# Homo sapiens Ras-related protein Rab-23 (RAB23) [Q9ULC3] (entries 1 to 218 of 654)

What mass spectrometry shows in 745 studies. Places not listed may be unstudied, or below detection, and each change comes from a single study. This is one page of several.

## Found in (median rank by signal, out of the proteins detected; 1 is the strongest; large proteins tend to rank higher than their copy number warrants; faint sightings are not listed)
  bone marrow mesenchymal stromal cells: rank 540 of 4800 (2 studies, 280 to 810)
  osteoblasts: rank 820 of 7100 (1 study)
  thoracic aorta: rank 860 of 6800 (1 study)
  cancer-associated fibroblasts: rank 880 of 6700 (2 studies, 850 to 910)
  urinary bladder: rank 740 of 4600 (1 study)
  colon submucosa/wall: rank 620 of 3000 (1 study)
  aortic valve: rank 720 of 3800 (1 study)
  SNU-387 cells: rank 950 of 6300 (2 studies, 240 to 1700)
  temporal artery: rank 800 of 4200 (1 study)
  gingival fibroblasts (Homo sapiens with Human alphaherpesvirus 1): rank 930 of 5200 (1 study)
  synovial fibroblasts: rank 1000 of 6000 (1 study)
  mitral valve: rank 740 of 3000 (1 study)
  SaOS-2 cells: rank 1100 of 5400 (2 studies, 780 to 1300)
  temporal cortex: rank 1000 of 4800 (2 studies, 640 to 1400)
  infrarenal aorta: rank 730 of 2300 (1 study)
  mammary xenograft tumor (Homo sapiens with Mus musculus): rank 1400 of 8100 (1 study)
  glioblastoma: rank 1400 of 8300 (2 studies, 1300 to 1500)
  iPSC-derived endothelial cells: rank 1300 of 6700 (1 study)
  dentate gyrus: rank 1100 of 4900 (1 study)
  bone marrow stromal cells: rank 890 of 2800 (2 studies, 650 to 1100)
  hCMEC/D3 cells: rank 1300 of 5500 (2 studies, 1000 to 1500)
  dermal fibroblasts: rank 1300 of 5300 (10 studies, middle half 840 to 1800)
  coronary artery smooth muscle cells: rank 1000 of 3600 (2 studies, 940 to 1100)
  appendix: rank 780 of 2000 (1 study)
  N/TERT-1 keratinocytes: rank 1500 of 6900 (1 study)
  HFF-1 cells: rank 1200 of 4700 (4 studies, 1000 to 2000)
  HMC3 cells: rank 1600 of 8100 (2 studies, 460 to 2700)
  temporal lobe: rank 1100 of 3800 (1 study)
  dental pulp stem cells: rank 1200 of 4400 (1 study)
  bone marrow stromal stem cells: rank 1100 of 3700 (1 study)
  Tig120 fibroblasts: rank 1100 of 3500 (1 study)
  U-87 MG cells: rank 1600 of 7900 (2 studies, 1100 to 2200)
  brainstem: rank 1200 of 4000 (1 study)
  iPSC-derived midbrain dopaminergic neurons: rank 1500 of 6800 (2 studies, 1500 to 1600)
  astrocytes: rank 1400 of 5600 (1 study)
  HFE145 cells: rank 940 of 2400 (1 study)
  cholangiocytes: rank 1700 of 7500 (1 study)
  femoral artery: rank 1200 of 3600 (1 study)
  mammary epithelial and breast cancer cell lines: rank 1300 of 4300 (1 study)
  synovial membrane: rank 1600 of 7000 (1 study)
  iPSC-derived astrocytes: rank 1600 of 6800 (4 studies, 490 to 2300)
  meningioma: rank 910 of 2100 (1 study)
  NCI-H660 cells: rank 1900 of 9500 (1 study)
  trigeminal ganglion: rank 940 of 2300 (1 study)
  carotid atherosclerotic plaque: rank 1100 of 3000 (2 studies, 800 to 1400)
  soleus muscle: rank 1500 of 5800 (1 study)
  podocytes: rank 1100 of 2900 (1 study)
  skin tumor: rank 1700 of 6500 (1 study)
  fibroblastic foci: rank 920 of 2000 (2 studies, 730 to 1100)
  hTERT-BJ-5ta fibroblasts: rank 1000 of 2300 (1 study)
  SK-OV-3 cells: rank 1500 of 4900 (2 studies, 1300 to 1600)
  differentiated neurons: rank 1200 of 3200 (1 study)
  mesangial cells: rank 1800 of 6800 (1 study)
  meibomian gland carcinoma cells: rank 1300 of 3800 (1 study)
  HFF-1 cells (Homo sapiens with Human betaherpesvirus 5): rank 1500 of 5100 (1 study)
  bone marrow mesenchymal progenitor cells: rank 1300 of 3500 (1 study)
  high-grade glioma: rank 1300 of 3500 (2 studies, 610 to 1900)
  Purkinje cells: rank 1300 of 3400 (1 study)
  mesenchymal stem cells: rank 1500 of 4800 (4 studies, 890 to 2800)
  COR-L24 cells: rank 2000 of 8500 (1 study)
  cardiac fibroblasts: rank 1300 of 3200 (2 studies, 1200 to 1400)
  semen: rank 960 of 1800 (1 study)
  substantia nigra: rank 1600 of 5000 (2 studies, 1400 to 1800)
  kidney tubular epithelial cells: rank 2200 of 9200 (1 study)
  fibroblasts: rank 1700 of 5700 (6 studies, 1100 to 2600)
  occipital artery: rank 1500 of 4200 (1 study)
  CaOV3 cells: rank 1600 of 5000 (1 study)
  placenta barrier model: rank 1900 of 7000 (1 study)
  ERα-CALUX cells: rank 1600 of 4700 (1 study)
  differentiated neural progenitor cells: rank 1800 of 5900 (1 study)
  DKFZ-BT66 cells: rank 1800 of 5700 (1 study)
  astrocytes (Homo sapiens with Human immunodeficiency virus 1 with Severe acute respiratory syndrome coronavirus 2): rank 1800 of 5600 (1 study)
  white matter: rank 1400 of 3600 (3 studies, 640 to 2700)
  MFM223 and MDA-MB-231 cells: rank 2000 of 6900 (1 study)
  tumor: rank 1900 of 6200 (1 study)
  iPSC-derived dopaminergic neurons: rank 2300 of 8800 (1 study)
  skin: rank 1700 of 5000 (4 studies, 990 to 1900)
  KYSE-270 cells: rank 2200 of 8300 (1 study)
  1321N1 cells: rank 2500 of 11000 (1 study)
  BJ fibroblasts: rank 1200 of 2500 (1 study)
  myotubes: rank 1500 of 3700 (2 studies, 1300 to 1700)
  MRC-5 cells (Homo sapiens with Simian adenovirus Y25 with Severe acute respiratory syndrome coronavirus 2): rank 1900 of 5900 (1 study)
  astrocytes (Homo sapiens with Severe acute respiratory syndrome coronavirus 2): rank 1800 of 5600 (1 study)
  ARPE-19 cells: rank 2000 of 6600 (2 studies, 1800 to 2200)
  HLE-B3 cells: rank 1700 of 4600 (1 study)
  pancreatic stellate cells: rank 1600 of 4200 (1 study)
  choroid plexus organoids: rank 2000 of 6300 (1 study)
  left atrium: rank 1800 of 5300 (1 study)
  olfactory bulb: rank 1400 of 3000 (2 studies, 1300 to 1500)
  neural progenitor cells: rank 2200 of 7300 (3 studies, 1800 to 2700)
  cytotrophoblast progenitor cells: rank 1400 of 2900 (1 study)
  HMEC-1 cells: rank 1500 of 3300 (1 study)
  THP-1 macrophages: rank 1900 of 5500 (2 studies, 1300 to 2600)
  Flp-In T-REx 293 cells: rank 2400 of 8300 (1 study)
  Hs 578T cells: rank 2000 of 5600 (2 studies, 820 to 3100)
  brain: rank 1900 of 5100 (3 studies, 1900 to 2100)
  anterior lens capsule: rank 2000 of 5500 (1 study)
  adipose-derived stem cells: rank 1500 of 3100 (1 study)
  brown adipocytes: rank 1500 of 3100 (1 study)
  parietal cortex: rank 1600 of 3700 (1 study)
  HUVEC: rank 2200 of 6500 (5 studies, 1700 to 4800)
  LPS141 cells: rank 2200 of 6600 (1 study)
  hippocampal graft (Homo sapiens with Mus musculus): rank 2400 of 7600 (1 study)
  MRC-5 cells: rank 1900 of 4700 (2 studies, 1700 to 2100)
  middle temporal gyrus: rank 1500 of 3200 (1 study)
  OV231 cells: rank 2300 of 7200 (1 study)
  glioblastoma stem cells: rank 1400 of 2500 (1 study)
  pancreatic tumor stroma: rank 1200 of 1900 (1 study)
  HK-2 cells: rank 1900 of 4600 (2 studies, 1500 to 2200)
  OVCAR-3 cells: rank 2600 of 8700 (2 studies, 2100 to 3100)
  IGROV1 cells: rank 2000 of 5200 (1 study)
  hepatic stellate cells: rank 2200 of 6400 (1 study)
  skin fibroblasts: rank 1800 of 4100 (8 studies, middle half 1000 to 1900)
  premotor cortex: rank 1700 of 3700 (1 study)
  cerebral cortex: rank 2100 of 5500 (5 studies, 1600 to 2800)
  T-REx-293 cells: rank 2400 of 7100 (2 studies, 2200 to 2500)
  prefrontal cortex: rank 2600 of 8500 (1 study)
  H441 cells: rank 2500 of 7700 (2 studies, 2400 to 2600)
  lentoid bodies: rank 2600 of 8700 (1 study)
  LX-2 cells: rank 2400 of 7300 (2 studies, 2400 to 2500)
  osteosarcoma cells: rank 2400 of 7100 (1 study)
  H1299 cells: rank 2500 of 7300 (3 studies, 2200 to 3100)
  TIG-3 cells: rank 2400 of 6700 (1 study)
  SU.86.86 cells: rank 2600 of 7900 (1 study)
  breast: rank 2300 of 6600 (2 studies, 2200 to 2500)
  DU145 cells: rank 2300 of 6200 (2 studies, 2000 to 2600)
  frontal cortex: rank 1900 of 4100 (3 studies, 770 to 2000)
  medulloblastoma tumor: rank 2600 of 8300 (1 study)
  neural stem cells: rank 2700 of 8400 (2 studies, 2500 to 2800)
  colon: rank 1700 of 3600 (4 studies, 960 to 2800)
  A2780 cells: rank 2500 of 7300 (3 studies, 2000 to 4400)
  A1847 cells: rank 1900 of 4400 (1 study)
  cerebellum: rank 1800 of 3700 (3 studies, 1100 to 2400)
  HFFF-TERT fibroblasts (Homo sapiens with Vaccinia virus): rank 2500 of 6900 (2 studies, 2100 to 2800)
  seminal vesicle: rank 1300 of 1800 (1 study)
  MEL202 R625G-DEG cells: rank 2600 of 7900 (1 study)
  lung microvascular endothelial cells: rank 2000 of 4600 (1 study)
  PEO1 cells: rank 2300 of 6300 (1 study)
  SUM159PT cells: rank 2300 of 6000 (4 studies, 1800 to 4100)
  foreskin fibroblasts: rank 1600 of 3000 (3 studies, 1400 to 1800)
  olfactory neuroepithelial cells: rank 1600 of 2900 (1 study)
  ES-2 cells: rank 2100 of 4800 (1 study)
  bone marrow mesenchymal stem cells: rank 2200 of 5500 (2 studies, 2100 to 2300)
  iPSC-derived neurons: rank 2500 of 6900 (5 studies, 1300 to 4900)
  hESC-derived organoids: rank 2500 of 7200 (1 study)
  induced hepatocytes: rank 2300 of 5900 (1 study)
  OECM-1 cells: rank 2500 of 6700 (1 study)
  sensorimotor cortex: rank 1700 of 3200 (1 study)
  skeletal muscle myotubes: rank 1800 of 3400 (2 studies, 1600 to 1900)
  KM12SM cells: rank 2500 of 6700 (1 study)
  H460 cells: rank 2500 of 6500 (1 study)
  colorectal tumor: rank 2400 of 6100 (3 studies, 1900 to 2900)
  Panc-1 cells: rank 2500 of 6600 (5 studies, 1800 to 2800)
  iPSC-derived cortical neurons: rank 2300 of 5500 (2 studies, 1200 to 3300)
  motor cortex: rank 1700 of 3000 (1 study)
  perirhinal cortex: rank 2200 of 4900 (1 study)
  meninges: rank 1600 of 2800 (2 studies, 1400 to 1800)
  right atrium: rank 2200 of 5200 (2 studies, 1900 to 2600)
  HFFF-TERT fibroblasts: rank 2600 of 6900 (2 studies, 2100 to 3000)
  lung tumor: rank 2500 of 6600 (3 studies, 2500 to 2900)
  prostate: rank 1600 of 2500 (3 studies, 1200 to 2500)
  pancreatic tumor: rank 2700 of 7600 (3 studies, 1500 to 3000)
  iPSC-derived neuronal cells: rank 2700 of 7600 (1 study)
  iPSC-derived macrophages: rank 3000 of 9100 (1 study)
  breast cell lines: rank 1500 of 2300 (1 study)
  myospheres: rank 1600 of 2500 (1 study)
  NIH:OVCAR-3 cells: rank 2200 of 4900 (1 study)
  KGN cells: rank 2000 of 4100 (3 studies, 1200 to 2300)
  iPSC-derived neural cells: rank 2900 of 8300 (1 study)
  BJ-5ta cells: rank 2600 of 6400 (1 study)
  pericytes: rank 2600 of 6500 (1 study)
  SGBS preadipocytes: rank 1600 of 2600 (1 study)
  SKOV3-IP1 cells: rank 2600 of 6300 (1 study)
  H4 cells: rank 2300 of 5100 (1 study)
  rectal cancer: rank 2100 of 4000 (1 study)
  BeWo b30 cells: rank 2100 of 4000 (1 study)
  MDA-MB-468 cells: rank 2700 of 6700 (3 studies, 2500 to 3000)
  keratinocytes: rank 2300 of 4900 (1 study)
  pancreatic stroma: rank 2400 of 5300 (1 study)
  sperm: rank 2300 of 5000 (5 studies, 1400 to 3600)
  cerebral organoids: rank 2600 of 6500 (6 studies, 1800 to 4300)
  SK-MEL-28 cells: rank 3400 of 11000 (1 study)
  KM12L4a cells: rank 2500 of 5600 (1 study)
  medulla oblongata: rank 1800 of 2900 (1 study)
  RERF-LC-KJ cells: rank 1900 of 3300 (1 study)
  occipital cortex: rank 2100 of 3800 (1 study)
  MKN45 cells: rank 1600 of 2400 (1 study)
  fibroblasts (Homo sapiens with Human betaherpesvirus 5): rank 2800 of 6900 (1 study)
  endometrium: rank 2100 of 4000 (1 study)
  embryonic stem cells: rank 2800 of 7200 (5 studies, 2600 to 3300)
  HEK293 Flp-In cells: rank 3100 of 8400 (1 study)
  kidney organoids: rank 2100 of 3800 (2 studies, 1900 to 2200)
  medulloblastoma: rank 2900 of 7700 (2 studies, 2600 to 3300)
  olfactory mucosa: rank 1900 of 3300 (1 study)
  HEK293 cells: rank 2800 of 7000 (33 studies, middle half 2300 to 3500)
  glioblastoma tumor: rank 1900 of 3100 (1 study)
  CA1 region of hippocampus: rank 2500 of 5300 (1 study)
  OMM2.3 cells: rank 2000 of 3300 (1 study)
  LS174T cells: rank 2600 of 6000 (1 study)
  thyroid gland: rank 2200 of 4100 (2 studies, 2000 to 2400)
  Huh7 cells (Homo sapiens with SARS coronavirus): rank 2800 of 6500 (1 study)
  SF188 cells: rank 1800 of 2800 (1 study)
  DLD-1 cells: rank 2800 of 6600 (5 studies, 2200 to 4300)
  AC16 cells: rank 2800 of 6500 (2 studies, 2000 to 3600)
  fibroblasts (Homo sapiens with Murine respirovirus): rank 3000 of 7300 (1 study)
  OV81.2 cells: rank 2900 of 7200 (1 study)
  GP2d cells: rank 2900 of 6700 (1 study)
  pericytes (Homo sapiens with Human immunodeficiency virus 1 with Severe acute respiratory syndrome coronavirus 2): rank 2800 of 6500 (1 study)
  induced neurons: rank 3000 of 7600 (3 studies, 2400 to 3400)
  iPSC-derived midbrain progenitor cells: rank 2900 of 6700 (1 study)
  Ishikawa cells: rank 2600 of 5400 (2 studies, 2400 to 2700)
  ovarian clear cell carcinoma cells: rank 2700 of 6100 (1 study)
  WM239A cells: rank 3000 of 7200 (1 study)
  naive pluripotent stem cells: rank 2300 of 4300 (1 study)
  iris: rank 1800 of 2800 (1 study)
  retinal pigment epithelium: rank 3000 of 7100 (1 study)
  ECRF24 cells: rank 2000 of 3300 (1 study)
  HFFF-TERT fibroblasts (Homo sapiens with Human betaherpesvirus 5): rank 2900 of 7000 (2 studies, 2600 to 3300)